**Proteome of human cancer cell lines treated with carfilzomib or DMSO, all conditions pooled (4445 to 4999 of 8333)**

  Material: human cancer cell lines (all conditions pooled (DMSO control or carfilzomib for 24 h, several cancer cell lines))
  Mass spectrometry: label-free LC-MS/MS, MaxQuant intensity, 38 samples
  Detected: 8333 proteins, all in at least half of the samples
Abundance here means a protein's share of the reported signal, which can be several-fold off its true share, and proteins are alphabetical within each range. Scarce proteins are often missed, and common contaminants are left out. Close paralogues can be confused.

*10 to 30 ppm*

| symbol | description |
| --- | --- |
| ABCD1 | ATP-binding cassette sub-family D member 1 |
| ABR | Active breakpoint cluster region-related protein |
| ACOX3 | Peroxisomal acyl-coenzyme A oxidase 3 |
| ACYP1 | Acylphosphatase-1 |
| AGAP1 | Arf-GAP with GTPase, ANK repeat and PH domain-containing protein 1 |
| AIG1 | Androgen-induced gene 1 protein |
| AKTIP | AKT-interacting protein |
| ALCAM | CD166 antigen |
| ALKBH4 | Alpha-ketoglutarate-dependent dioxygenase alkB homolog 4 |
| AP1G2 | AP-1 complex subunit gamma-like 2 |
| AP4M1 | AP-4 complex subunit mu-1 |
| APIP | Methylthioribulose-1-phosphate dehydratase |
| ARHGAP18 | Rho GTPase-activating protein 18 |
| ARHGAP29 | Rho GTPase-activating protein 29 |
| ARHGAP5 | Rho GTPase-activating protein 5 |
| ARHGEF40 | Rho guanine nucleotide exchange factor 40 |
| ARL2BP | ADP-ribosylation factor-like protein 2-binding protein |
| ARMH3 | Armadillo-like helical domain-containing protein 3 |
| ARNT | Aryl hydrocarbon receptor nuclear translocator |
| ARPIN | Arpin |
| ARRB2 | Beta-arrestin-2 |
| ARSA | Arylsulfatase A |
| ATE1 | Arginyl-tRNA--protein transferase 1 |
| ATF7IP | Activating transcription factor 7-interacting protein 1 |
| ATG2A | Autophagy-related protein 2 homolog A |
| ATG5 | Autophagy protein 5 |
| ATP11B | Phospholipid-transporting ATPase IF |
| ATP5MF | ATP synthase F(0) complex subunit f, mitochondrial |
| AZGP1 | Zinc-alpha-2-glycoprotein |
| BABAM1 | BRISC and BRCA1-A complex member 1 |
| BABAM2 | BRISC and BRCA1-A complex member 2 |
| BAZ2B | Bromodomain adjacent to zinc finger domain protein 2B |
| BCAR1 | Breast cancer anti-estrogen resistance protein 1 |
| BCKDK | Branched-chain alpha-ketoacid dehydrogenase kinase |
| BLOC1S2 | Biogenesis of lysosome-related organelles complex 1 subunit 2 |
| BLTP1 | Bridge-like lipid transfer protein family member 1 |
| BLTP2 | Bridge-like lipid transfer protein family member 2 |
| BNIP1 | Vesicle transport protein SEC20 |
| BPI | Bactericidal permeability-increasing protein |
| BRCA1 | Breast cancer type 1 susceptibility protein |
| BRD1 | Bromodomain-containing protein 1 |
| BRK1 | Protein BRICK1 |
| BSCL2 | Seipin |
| BTK | Tyrosine-protein kinase BTK |
| C17orf75 | Protein Njmu-R1 |
| C19orf53 | Leydig cell tumor 10 kDa protein homolog |
| C5orf22 | UPF0489 protein C5orf22 |
| C8orf33 | UPF0488 protein C8orf33 |
| CAMSAP3 | Calmodulin-regulated spectrin-associated protein 3 |
| CAP2 | Adenylyl cyclase-associated protein 2 |
| CARMIL2 | Capping protein, Arp2/3 and myosin-I linker protein 2 |
| CASC3 | Protein CASC3 |
| CBX8 | Chromobox protein homolog 8 |
| CCDC137 | Coiled-coil domain-containing protein 137 |
| CCDC59 | Thyroid transcription factor 1-associated protein 26 |
| CCDC9 | Coiled-coil domain-containing protein 9 |
| CCDC93 | Coiled-coil domain-containing protein 93 |
| CCNA2 | Cyclin-A2 |
| CCNB2 | G2/mitotic-specific cyclin-B2 |
| CCNL1 | Cyclin-L1 |
| CDC14B | Dual specificity protein phosphatase CDC14B |
| CDCA3 | Cell division cycle-associated protein 3 |
| CDK13 | Cyclin-dependent kinase 13 |
| CDKN2AIPNL | CDKN2AIP N-terminal-like protein |
| CDNF | Cerebral dopamine neurotrophic factor |
| CEMIP2 | Cell surface hyaluronidase CEMIP2 |
| CEND1 | Cell cycle exit and neuronal differentiation protein 1 |
| CENPB | Major centromere autoantigen B |
| CENPC | Centromere protein C |
| CEP164 | Centrosomal protein of 164 kDa |
| CEP97 | Centrosomal protein of 97 kDa |
| CETN2 | Centrin-2 |
| CGGBP1 | CGG triplet repeat-binding protein 1 |
| CGNL1 | Cingulin-like protein 1 |
| CHMP1B | Charged multivesicular body protein 1b |
| CHMP3 | Charged multivesicular body protein 3 |
| CHMP6 | Charged multivesicular body protein 6 |
| CHPF | Chondroitin sulfate synthase 2 |
| CHRAC1 | Chromatin accessibility complex protein 1 |
| CIAO2A | Cytosolic iron-sulfur assembly component 2A |
| CKS2 | Cyclin-dependent kinases regulatory subunit 2 |
| CLTCL1 | Clathrin heavy chain 2 |
| CMTR2 | Cap-specific mRNA (nucleoside-2'-O-)-methyltransferase 2 |
| CNTNAP1 | Contactin-associated protein 1 |
| COBL | Protein cordon-bleu |
| COMMD10 | COMM domain-containing protein 10 |
| COMMD2 | COMM domain-containing protein 2 |
| COMTD1 | Catechol O-methyltransferase domain-containing protein 1 |
| COX11 | Cytochrome c oxidase assembly protein COX11, mitochondrial |
| CPNE2 | Copine-2 |
| CREB1 | Cyclic AMP-responsive element-binding protein 1 |
| CRELD2 | Protein disulfide isomerase CRELD2 |
| CROCC | Rootletin |
| CSNK1G1 | Casein kinase I isoform gamma-1 |
| CSTF2T | Cleavage stimulation factor subunit 2 tau variant |
| CUL9 | Cullin-9 |
| CUSTOS | Protein CUSTOS |
| CXADR | Coxsackievirus and adenovirus receptor |
| CXorf38 | Uncharacterized protein CXorf38 |
| CYTH1 | Cytohesin-1 |
| DAB2 | Disabled homolog 2 |
| DCAF11 | DDB1- and CUL4-associated factor 11 |
| DDHD1 | Phospholipase DDHD1 |
| DEF6 | Differentially expressed in FDCP 6 homolog |
| DENND4A | C-myc promoter-binding protein |
| DGLUCY | D-glutamate cyclase, mitochondrial |
| DGUOK | Deoxyguanosine kinase, mitochondrial |
| DHRS1 | Dehydrogenase/reductase SDR family member 1 |
| DHRS3 | Short-chain dehydrogenase/reductase 3 |
| DLG3 | Disks large homolog 3 |
| DNAJA4 | DnaJ homolog subfamily A member 4 |
| DNAJB14 | DnaJ homolog subfamily B member 14 |
| DNAJC21 | DnaJ homolog subfamily C member 21 |
| DNAJC5 | DnaJ homolog subfamily C member 5 |
| DNTTIP1 | Deoxynucleotidyltransferase terminal-interacting protein 1 |
| DOCK6 | Dedicator of cytokinesis protein 6 |
| DOLPP1 | Dolichyldiphosphatase 1 |
| DPCD | Protein DPCD |
| DPH2 | 2-(3-amino-3-carboxypropyl)histidine synthase subunit 2 |
| DUS1L | tRNA-dihydrouridine(16/17) synthase [NAD(P)(+)]-like |
| DUS2 | tRNA-dihydrouridine(20) synthase [NAD(P)+]-like |
| DUSP3 | Dual specificity protein phosphatase 3 |
| DVL2 | Segment polarity protein dishevelled homolog DVL-2 |
| DYNLT1 | Dynein light chain Tctex-type 1 |
| E2F4 | Transcription factor E2F4 |
| ECT2 | Protein ECT2 |
| EEF2K | Eukaryotic elongation factor 2 kinase |
| EIF2AK3 | Eukaryotic translation initiation factor 2-alpha kinase 3 |
| EIPR1 | EARP and GARP complex-interacting protein 1 |
| ELMO2 | Engulfment and cell motility protein 2 |
| EMC10 | ER membrane protein complex subunit 10 |
| ENAH | Protein enabled homolog |
| EOGT | EGF domain-specific O-linked N-acetylglucosamine transferase |
| EPHB2 | Ephrin type-B receptor 2 |
| EPM2AIP1 | EPM2A-interacting protein 1 |
| EPS8 | Epidermal growth factor receptor kinase substrate 8 |
| ERBB2 | Receptor tyrosine-protein kinase erbB-2 |
| ERI1 | 3'-5' exoribonuclease 1 |
| ESPL1 | Separin |
| EURL | Protein EURL homolog |
| EXOC6B | Exocyst complex component 6B |
| EYA3 | Protein phosphatase EYA3 |
| FADD | FAS-associated death domain protein |
| FAM111B | Serine protease FAM111B |
| FAM118B | Protein FAM118B |
| FAM120B | Constitutive coactivator of peroxisome proliferator-activated receptor gamma |
| FAM20B | Glycosaminoglycan xylosylkinase |
| FAM234A | Protein FAM234A |
| FAM83D | Protein FAM83D |
| FAM8A1 | Protein FAM8A1 |
| FAN1 | Fanconi-associated nuclease 1 |
| FASTKD3 | FAST kinase domain-containing protein 3, mitochondrial |
| FBH1 | F-box DNA helicase 1 |
| FBXL12 | F-box/LRR-repeat protein 12 |
| FBXL18 | F-box/LRR-repeat protein 18 |
| FBXL8 | F-box/LRR-repeat protein 8 |
| FBXO38 | F-box only protein 38 |
| FBXO6 | F-box only protein 6 |
| FDX1 | Adrenodoxin, mitochondrial |
| FHIP1B | FHF complex subunit HOOK-interacting protein 1B |
| FLVCR1 | Choline/ethanolamine transporter FLVCR1 |
| FLYWCH1 | FLYWCH-type zinc finger-containing protein 1 |
| FMNL2 | Formin-like protein 2 |
| FNBP1 | Formin-binding protein 1 |
| FNBP4 | Formin-binding protein 4 |
| FNTB | Protein farnesyltransferase subunit beta |
| FOXK2 | Forkhead box protein K2 |
| FUT8 | Alpha-(1,6)-fucosyltransferase |
| GABARAPL1/GABARAP | Gamma-aminobutyric acid receptor-associated protein-like 1 |
| GADD45GIP1 | Large ribosomal subunit protein mL64 |
| GALM | Galactose mutarotase |
| GALNT3 | Polypeptide N-acetylgalactosaminyltransferase 3 |
| GCA | Grancalcin |
| GCC1 | GRIP and coiled-coil domain-containing protein 1 |
| GDAP1 | Ganglioside-induced differentiation-associated protein 1 |
| GEMIN2 | Gem-associated protein 2 |
| GET1 | Guided entry of tail-anchored proteins factor 1 |
| GINS3 | DNA replication complex GINS protein PSF3 |
| GINS4 | DNA replication complex GINS protein SLD5 |
| GIT1 | ARF GTPase-activating protein GIT1 |
| GLE1 | mRNA export factor GLE1 |
| GLMN | Glomulin |
| GLT8D1 | Glycosyltransferase 8 domain-containing protein 1 |
| GNAQ | Guanine nucleotide-binding protein G(q) subunit alpha |
| GNB4 | Guanine nucleotide-binding protein subunit beta-4 |
| GNPDA2 | Glucosamine-6-phosphate deaminase 2 |
| GOSR2 | Golgi SNAP receptor complex member 2 |
| GPALPP1 | GPALPP motifs-containing protein 1 |
| GPATCH11 | G patch domain-containing protein 11 |
| GPN1 | GPN-loop GTPase 1 |
| GPT2 | Alanine aminotransferase 2 |
| GSTZ1 | Maleylacetoacetate isomerase |
| GTF2H3 | General transcription factor IIH subunit 3 |
| GTPBP3 | 5-taurinomethyluridine-[tRNA] synthase subunit GTPB3, mitochondrial |
| GUK1 | Guanylate kinase |
| H7C417 | CRAL-TRIO domain-containing protein |
| HDDC3 | Guanosine-3',5'-bis(diphosphate) 3'-pyrophosphohydrolase MESH1 |
| HEATR6 | HEAT repeat-containing protein 6 |
| HELZ | Probable helicase with zinc finger domain |
| HIGD1A | HIG1 domain family member 1A, mitochondrial |
| HIGD2A | HIG1 domain family member 2A, mitochondrial |
| HINT3 | Adenosine 5'-monophosphoramidase HINT3 |
| HIRIP3 | HIRA-interacting protein 3 |
| HMGN5 | High mobility group nucleosome-binding domain-containing protein 5 |
| HSD17B8 | (3R)-3-hydroxyacyl-CoA dehydrogenase |
| HUS1 | Checkpoint protein HUS1 |
| HYCC1 | Hyccin |
| IFI30 | Gamma-interferon-inducible lysosomal thiol reductase |
| IFT27 | Intraflagellar transport protein 27 homolog |
| IGF1R | Insulin-like growth factor 1 receptor |
| IGSF8 | Immunoglobulin superfamily member 8 |
| INPP5K | Inositol polyphosphate 5-phosphatase K |
| IPO13 | Importin-13 |
| IRF2BP1 | Interferon regulatory factor 2-binding protein 1 |
| ISG20 | Interferon-stimulated gene 20 kDa protein |
| ITGAL | Integrin alpha-L |
| KAT2A | Histone acetyltransferase KAT2A |
| KCTD5 | BTB/POZ domain-containing protein KCTD5 |
| KLHL6 | Kelch-like protein 6 |
| KRT7 | Keratin, type II cytoskeletal 7 |
| L3MBTL2 | Lethal(3)malignant brain tumor-like protein 2 |
| LAMA3 | Laminin subunit alpha-3 |
| LAMB3 | Laminin subunit beta-3 |
| LAMTOR4 | Ragulator complex protein LAMTOR4 |
| LAMTOR5 | Ragulator complex protein LAMTOR5 |
| LCMT1 | Leucine carboxyl methyltransferase 1 |
| LENG9 | Leukocyte receptor cluster member 9 |
| LIMD1 | LIM domain-containing protein 1 |
| LIPE | Hormone-sensitive lipase |
| LRCH4 | Leucine-rich repeat and calponin homology domain-containing protein 4 |
| LRRC41 | Leucine-rich repeat-containing protein 41 |
| MACO1 | Macoilin |
| MAN2C1 | Alpha-mannosidase 2C1 |
| MAP3K7 | Mitogen-activated protein kinase kinase kinase 7 |
| MAP7 | Ensconsin |
| MAPK6 | Mitogen-activated protein kinase 6 |
| MAPKAPK2 | MAP kinase-activated protein kinase 2 |
| MAPRE2 | Microtubule-associated protein RP/EB family member 2 |
| MARCHF6 | E3 ubiquitin-protein ligase MARCHF6 |
| MBD4 | Methyl-CpG-binding domain protein 4 |
| MCRS1 | Microspherule protein 1 |
| MED15 | Mediator of RNA polymerase II transcription subunit 15 |
| MED20 | Mediator of RNA polymerase II transcription subunit 20 |
| MEN1 | Menin |
| MFSD5 | Molybdate-anion transporter |
| MICAL3 | [F-actin]-monooxygenase MICAL3 |
| MICALL1 | MICAL-like protein 1 |
| MICU1 | Calcium uptake protein 1, mitochondrial |
| MICU2 | Calcium uptake protein 2, mitochondrial |
| MIDEAS | Mitotic deacetylase-associated SANT domain protein |
| MIEN1 | Migration and invasion enhancer 1 |
| MIF4GD | MIF4G domain-containing protein |
| MKKS | Alternative protein MKKS |
| MKRN2 | E3 ubiquitin-protein ligase makorin-2 |
| MOB2 | MOB kinase activator 2 |
| MOCS3 | Adenylyltransferase and sulfurtransferase MOCS3 |
| MPHOSPH6 | M-phase phosphoprotein 6 |
| MRM1 | rRNA methyltransferase 1, mitochondrial |
| MRPL30 | Large ribosomal subunit protein uL30m |
| MRPL33 | Large ribosomal subunit protein bL33m |
| MRPL34 | Large ribosomal subunit protein bL34m |
| MRPL35 | Large ribosomal subunit protein bL35m |
| MRPL51 | Large ribosomal subunit protein mL51 |
| MRPL55 | Large ribosomal subunit protein mL55 |
| MTA3 | Metastasis-associated protein MTA3 |
| MTG1 | Mitochondrial ribosome-associated GTPase 1 |
| MTM1 | Myotubularin |
| MTMR12 | Myotubularin-related protein 12 |
| MYO1F | Unconventional myosin-If |
| MZT2B/MZT2A | Mitotic-spindle organizing protein 2B |
| NAA30 | N-alpha-acetyltransferase 30 |
| NADSYN1 | Glutamine-dependent NAD(+) synthetase |
| NAT14 | Probable N-acetyltransferase 14 |
| NCAPH2 | Condensin-2 complex subunit H2 |
| NCBP2AS2 | Protein NCBP2AS2 |
| NCF4 | Neutrophil cytosol factor 4 |
| NDE1 | Nuclear distribution protein nudE homolog 1 |
| NDFIP1 | NEDD4 family-interacting protein 1 |
| NDUFB7 | NADH dehydrogenase [ubiquinone] 1 beta subcomplex subunit 7 |
| NDUFC1 | NADH dehydrogenase [ubiquinone] 1 subunit C1, mitochondrial |
| NEDD1 | Protein NEDD1 |
| NEK7 | Serine/threonine-protein kinase Nek7 |
| NEPRO | Nucleolus and neural progenitor protein |
| NFRKB | Nuclear factor related to kappa-B-binding protein |
| NHERF2 | Na(+)/H(+) exchange regulatory cofactor NHE-RF2 |
| NME6 | Nucleoside diphosphate kinase 6 |
| NOMO1 | BOS complex subunit NOMO1 |
| NPEPL1 | Probable aminopeptidase NPEPL1 |
| NR2C1 | Nuclear receptor subfamily 2 group C member 1 |
| NRAS | GTPase NRas |
| NSMCE3 | Non-structural maintenance of chromosomes element 3 homolog |
| NSMCE4A | Non-structural maintenance of chromosomes element 4 homolog A |
| NSUN4 | 5-cytosine rRNA methyltransferase NSUN4 |
| NUB1 | NEDD8 ultimate buster 1 |
| OAS1 | 2'-5'-oligoadenylate synthase 1 |
| OGFOD3 | 2-oxoglutarate and iron-dependent oxygenase domain-containing protein 3 |
| ORMDL3 | ORM1-like protein 3 |
| OSBPL1A | Oxysterol-binding protein-related protein 1 |
| OTUD4 | OTU domain-containing protein 4 |
| OTUD7B | OTU domain-containing protein 7B |
| PAK1 | Serine/threonine-protein kinase PAK 1 |
| PAPOLG | Poly(A) polymerase gamma |
| PARD6B | Partitioning defective 6 homolog beta |
| PARP12 | Protein mono-ADP-ribosyltransferase PARP12 |
| PAWR | PRKC apoptosis WT1 regulator protein |
| PCIF1 | mRNA (2'-O-methyladenosine-N(6)-)-methyltransferase |
| PCNT | Pericentrin |
| PDE6D | Retinal rod rhodopsin-sensitive cGMP 3',5'-cyclic phosphodiesterase subunit delta |
| PDRG1 | p53 and DNA damage-regulated protein 1 |
| PET100 | Protein PET100 homolog, mitochondrial |
| PEX5 | Peroxisomal targeting signal 1 receptor |
| PGM2L1 | Glucose 1,6-bisphosphate synthase |
| PHC2 | Polyhomeotic-like protein 2 |
| PHF2 | Lysine-specific demethylase PHF2 |
| PHF8 | Histone lysine demethylase PHF8 |
| PHLDA2 | Pleckstrin homology-like domain family A member 2 |
| PIAS1 | E3 SUMO-protein ligase PIAS1 |
| PIK3R2 | Phosphatidylinositol 3-kinase regulatory subunit beta |
| PINX1 | PIN2/TERF1-interacting telomerase inhibitor 1 |
| PLAUR | Urokinase plasminogen activator surface receptor |
| PLCH1 | 1-phosphatidylinositol 4,5-bisphosphate phosphodiesterase eta-1 |
| PLSCR1 | Phospholipid scramblase 1 |
| PMS2 | Mismatch repair endonuclease PMS2 |
| PNISR | Arginine/serine-rich protein PNISR |
| PNKD | Probable thioesterase PNKD |
| PNPLA2 | Patatin-like phospholipase domain-containing protein 2 |
| POF1B | Protein POF1B |
| POLR3D | DNA-directed RNA polymerase III subunit RPC4 |
| POLR3H | DNA-directed RNA polymerase III subunit RPC8 |
| POM121 | Nuclear envelope pore membrane protein POM 121 |
| POMGNT2 | Protein O-linked-mannose beta-1,4-N-acetylglucosaminyltransferase 2 |
| POMK | Protein O-mannose kinase |
| POP4 | Ribonuclease P protein subunit p29 |
| POP5 | Ribonuclease P/MRP protein subunit POP5 |
| PPCDC | Phosphopantothenoylcysteine decarboxylase |
| PPFIBP2 | Liprin-beta-2 |
| PPHLN1 | Periphilin-1 |
| PPIL2 | RING-type E3 ubiquitin-protein ligase PPIL2 |
| PPM1B | Protein phosphatase 1B |
| PPP1R21 | Protein phosphatase 1 regulatory subunit 21 |
| PPP2R5A | Serine/threonine-protein phosphatase 2A 56 kDa regulatory subunit alpha isoform |
| PPP3CC | Serine/threonine-protein phosphatase 2B catalytic subunit gamma isoform |
| PRRC2B | Protein PRRC2B |
| PRTFDC1 | Phosphoribosyltransferase domain-containing protein 1 |
| PRXL2A | Peroxiredoxin-like 2A |
| PRXL2B | Prostamide/prostaglandin F synthase |
| PSEN1 | Presenilin-1 |
| PSMG4 | Proteasome assembly chaperone 4 |
| PTPN13 | Tyrosine-protein phosphatase non-receptor type 13 |
| PTPN9 | Tyrosine-protein phosphatase non-receptor type 9 |
| PUS3 | tRNA pseudouridine(38/39) synthase |
| PUS7L | Pseudouridylate synthase PUS7L |
| PVR | Poliovirus receptor |
| PXDN | Peroxidasin homolog |
| PYROXD2 | Pyridine nucleotide-disulfide oxidoreductase domain-containing protein 2 |
| QRSL1 | Glutamyl-tRNA(Gln) amidotransferase subunit A, mitochondrial |
| RAB2B | Ras-related protein Rab-2B |
| RAB34 | Ras-related protein Rab-34 |
| RAB43 | Ras-related protein Rab-43 |
| RAB8B | Ras-related protein Rab-8B |
| RAB9A | Ras-related protein Rab-9A |
| RABEP1 | Rab GTPase-binding effector protein 1 |
| RABGEF1 | Rab5 GDP/GTP exchange factor |
| RABL3 | Rab-like protein 3 |
| RAD9A | Cell cycle checkpoint control protein RAD9A |
| RAP2C | Ras-related protein Rap-2c |
| RB1CC1 | RB1-inducible coiled-coil protein 1 |
| RBBP9 | Serine hydrolase RBBP9 |
| RBCK1 | RanBP-type and C3HC4-type zinc finger-containing protein 1 |
| RCCD1 | RCC1 domain-containing protein 1 |
| RECQL5 | ATP-dependent DNA helicase Q5 |
| REL | Proto-oncogene c-Rel |
| RFX1 | MHC class II regulatory factor RFX1 |
| RFX5 | DNA-binding protein RFX5 |
| RGPD5/RGPD8 | RANBP2-like and GRIP domain-containing protein 5/6 |
| RHOT1 | Mitochondrial Rho GTPase 1 |
| RIDA | 2-iminobutanoate/2-iminopropanoate deaminase |
| RIOK2 | Serine/threonine-protein kinase RIO2 |
| RIPOR1 | Rho family-interacting cell polarization regulator 1 |
| RMND5A | E3 ubiquitin-protein transferase RMND5A |
| RNASEH2B | Ribonuclease H2 subunit B |
| RNF123 | E3 ubiquitin-protein ligase RNF123 |
| RNF31 | E3 ubiquitin-protein ligase RNF31 |
| RPE | Ribulose-phosphate 3-epimerase |
| RPL22L1 | Ribosomal protein eL22-like |
| RPP14 | Ribonuclease P protein subunit p14 |
| RPP25 | Ribonuclease P protein subunit p25 |
| RPS10 | Small ribosomal subunit protein eS10 |
| RPS19BP1 | Active regulator of SIRT1 |
| RPS6KA4 | Ribosomal protein S6 kinase alpha-4 |
| RSBN1 | Round spermatid basic protein 1 |
| RSBN1L | Lysine-specific demethylase RSBN1L |
| RTKN | Rhotekin |
| RWDD1 | RWD domain-containing protein 1 |
| SAMD4B | Protein Smaug homolog 2 |
| SAP130 | Histone deacetylase complex subunit SAP130 |
| SARDH | Sarcosine dehydrogenase, mitochondrial |
| SCAF8 | SR-related and CTD-associated factor 8 |
| SCLY | Selenocysteine lyase |
| SCML2 | Sex comb on midleg-like protein 2 |
| SELENOF | Selenoprotein F |
| SELENOI | Ethanolaminephosphotransferase 1 |
| SELENOO | Protein adenylyltransferase SelO, mitochondrial |
| SEPTIN3 | Neuronal-specific septin-3 |
| SERPINB8 | Serpin B8 |
| SERPINE1 | Plasminogen activator inhibitor 1 |
| SETD2 | Histone-lysine N-methyltransferase SETD2 |
| SETD7 | Histone-lysine N-methyltransferase SETD7 |
| SEZ6L2 | Seizure 6-like protein 2 |
| SFT2D3 | Vesicle transport protein SFT2C |
| SH3BGRL | Adapter SH3BGRL |
| SIPA1L1 | Signal-induced proliferation-associated 1-like protein 1 |
| SIRT5 | NAD-dependent protein deacylase sirtuin-5, mitochondrial |
| SIRT6 | NAD-dependent protein deacylase sirtuin-6 |
| SLAIN2 | SLAIN motif-containing protein 2 |
| SLBP | Histone RNA hairpin-binding protein |
| SLC25A19 | Mitochondrial thiamine pyrophosphate carrier |
| SLC25A35 | Solute carrier family 25 member 35 |
| SLC25A44 | Solute carrier family 25 member 44 |
| SLC27A1 | Long-chain fatty acid transport protein 1 |
| SLC27A3 | Long-chain fatty acid transport protein 3 |
| SLC2A3/SLC2A14 | Solute carrier family 2, facilitated glucose transporter member 3 |
| SLC35A1 | CMP-sialic acid transporter |
| SLC35C1 | GDP-fucose transporter 1 |
| SLC38A10 | Solute carrier family 38 member 10 |
| SLC39A11 | Zinc transporter ZIP11 |
| SLC41A3 | Solute carrier family 41 member 3 |
| SLC6A6 | Sodium- and chloride-dependent taurine transporter |
| SLC7A6 | Y+L amino acid transporter 2 |
| SMAD2 | Mothers against decapentaplegic homolog 2 |
| SMAD4 | Mothers against decapentaplegic homolog 4 |
| SMARCAL1 | SWI/SNF-related matrix-associated actin-dependent regulator of chromatin subfamily A-like protein 1 |
| SMG7 | Nonsense-mediated mRNA decay factor SMG7 |
| SMG9 | Nonsense-mediated mRNA decay factor SMG9 |
| SNF8 | Vacuolar-sorting protein SNF8 |
| SORT1 | Sortilin |
| SP3 | Transcription factor Sp3 |
| SPAST | Spastin |
| SPATA20 | Spermatogenesis-associated protein 20 |
| SPC25 | Kinetochore protein Spc25 |
| SPINT2 | Kunitz-type protease inhibitor 2 |
| SPOCK2 | Testican-2 |
| SPRY4 | Protein sprouty homolog 4 |
| SRFBP1 | Serum response factor-binding protein 1 |
| STEEP1 | STING ER exit protein |
| STK38 | Serine/threonine-protein kinase 38 |
| STRN4 | Striatin-4 |
| STX10 | Syntaxin-10 |
| STX16 | Syntaxin-16 |
| STX6 | Syntaxin-6 |
| SUPT4H1 | Transcription elongation factor SPT4 |
| SYNJ2 | Synaptojanin-2 |
| SYNRG | Synergin gamma |
| TAF6L | TAF6-like RNA polymerase II p300/CBP-associated factor-associated factor 65 kDa subunit 6L |
| TAMM41 | Phosphatidate cytidylyltransferase, mitochondrial |
| TANC2 | Protein TANC2 |
| TANGO6 | Transport and Golgi organization protein 6 homolog |
| TAOK1 | Serine/threonine-protein kinase TAO1 |
| TAOK2 | Serine/threonine-protein kinase TAO2 |
| TASOR2 | Protein TASOR 2 |
| TBC1D17 | TBC1 domain family member 17 |
| TBL3 |  |
| TCEAL4 | Transcription elongation factor A protein-like 4 |
| TCF20 | Transcription factor 20 |
| TDP2 | Tyrosyl-DNA phosphodiesterase 2 |
| TEFM | Transcription elongation factor, mitochondrial |
| TEP1 | Telomerase protein component 1 |
| THADA | tRNA (32-2'-O)-methyltransferase regulator THADA |
| THBS1 | Thrombospondin-1 |
| THEM4 | Acyl-coenzyme A thioesterase THEM4 |
| THUMPD2 | U6 snRNA (guanine-N(2))-methyltransferase THUMPD2 |
| TIMM10 | Mitochondrial import inner membrane translocase subunit Tim10 |
| TLCD3A | TLC domain-containing protein 3A |
| TLK2 | Serine/threonine-protein kinase tousled-like 2 |
| TMC6 | Transmembrane channel-like protein 6 |
| TMEM101 | Transmembrane protein 101 |
| TMEM11 | Transmembrane protein 11, mitochondrial |
| TMEM147 | BOS complex subunit TMEM147 |
| TMEM160 | Transmembrane protein 160 |
| TMEM161B | Transmembrane protein 161B |
| TMEM181 | Transmembrane protein 181 |
| TMEM230 | Transmembrane protein 230 |
| TMEM260 | Protein O-mannosyl-transferase TMEM260 |
| TMEM41B | Transmembrane protein 41B |
| TMEM65 | Transmembrane protein 65 |
| TNFAIP8 | Tumor necrosis factor alpha-induced protein 8 |
| TOM1 | Target of Myb1 membrane trafficking protein |
| TOMM40L | Mitochondrial import receptor subunit TOM40B |
| TOP3A | DNA topoisomerase 3-alpha |
| TOR2A | Torsin-2A |
| TP53BP2 | Apoptosis-stimulating of p53 protein 2 |
| TPRG1L | Tumor protein p63-regulated gene 1-like protein |
| TPST2 | Protein-tyrosine sulfotransferase 2 |
| TRAF6 | TNF receptor-associated factor 6 |
| TRAFD1 | TRAF-type zinc finger domain-containing protein 1 |
| TRIM65 | E3 ubiquitin-protein ligase TRIM65 |
| TRIT1 | tRNA dimethylallyltransferase |
| TRMT11 | tRNA (guanine(10)-N(2))-methyltransferase TRMT11 |
| TRMT61B | tRNA (adenine(58)-N(1))-methyltransferase, mitochondrial |
| TSC22D2 | TSC22 domain family protein 2 |
| TTC13 | Tetratricopeptide repeat protein 13 |
| TTC21B | Tetratricopeptide repeat protein 21B |
| TTC5 | Tetratricopeptide repeat protein 5 |
| TTK | Dual specificity protein kinase TTK |
| TUBGCP6 | Gamma-tubulin complex component 6 |
| TXNDC11 | Thioredoxin domain-containing protein 11 |
| TYW1/TYW1B | S-adenosyl-L-methionine-dependent tRNA 4-demethylwyosine synthase TYW1 |
| UAP1L1 | UDP-N-acetylhexosamine pyrophosphorylase-like protein 1 |
| UBE2D1 | Ubiquitin-conjugating enzyme E2 D1 |
| UBE2G2 | Ubiquitin-conjugating enzyme E2 G2 |
| UBIAD1 | UbiA prenyltransferase domain-containing protein 1 |
| UBL7 | Ubiquitin-like protein 7 |
| UBP1 | Upstream-binding protein 1 |
| UGT1A6 | UDP-glucuronosyltransferase 1A6 |
| UIMC1 | BRCA1-A complex subunit RAP80 |
| UNG | Uracil-DNA glycosylase |
| UPF3B | Regulator of nonsense transcripts 3B |
| UQCR11 | Cytochrome b-c1 complex subunit 10 |
| URI1 | Unconventional prefoldin RPB5 interactor 1 |
| URM1 | Ubiquitin-related modifier 1 |
| USP28 | Ubiquitin carboxyl-terminal hydrolase 28 |
| VPS37B | Vacuolar protein sorting-associated protein 37B |
| VPS8 | Vacuolar protein sorting-associated protein 8 homolog |
| VRK2 | Serine/threonine-protein kinase VRK2 |
| VWA5A | von Willebrand factor A domain-containing protein 5A |
| WAS | Actin nucleation-promoting factor WAS |
| WDR13 | WD repeat-containing protein 13 |
| WDR37 | WD repeat-containing protein 37 |
| WDR41 | WD repeat-containing protein 41 |
| WDR45B | WD repeat domain phosphoinositide-interacting protein 3 |
| WDR59 | GATOR2 complex protein WDR59 |
| WDR7 | WD repeat-containing protein 7 |
| WDR76 | WD repeat-containing protein 76 |
| WDR91 | WD repeat-containing protein 91 |
| WRAP53 | Telomerase Cajal body protein 1 |
| WRN | Bifunctional 3'-5' exonuclease/ATP-dependent helicase WRN |
| WWP2 | NEDD4-like E3 ubiquitin-protein ligase WWP2 |
| YBX2 | Y-box-binding protein 2 |
| YIPF2 | Protein YIPF |
| YJU2 | Splicing factor YJU2 |
| YRDC | Threonylcarbamoyl-AMP synthase |
| ZC3H7A | Zinc finger CCCH domain-containing protein 7A |
| ZC3H7B | Zinc finger CCCH domain-containing protein 7B |
| ZC3HAV1L | Zinc finger CCCH-type antiviral protein 1-like |
| ZDHHC7 | Palmitoyltransferase ZDHHC7 |
| ZFYVE16 | Zinc finger FYVE domain-containing protein 16 |
| ZGPAT | Zinc finger CCCH-type with G patch domain-containing protein |
| ZGRF1 | 5'-3' DNA helicase ZGRF1 |
| ZMYM2 | Zinc finger MYM-type protein 2 |
| ZNF143 | Zinc finger protein 143 |
| ZNF512B | Zinc finger protein 512B |
| ZNF787 | Zinc finger protein 787 |
| ZNF830 | Zinc finger protein 830 |
| ZSWIM8 | Zinc finger SWIM domain-containing protein 8 |
| ZYG11B | Protein zyg-11 homolog B |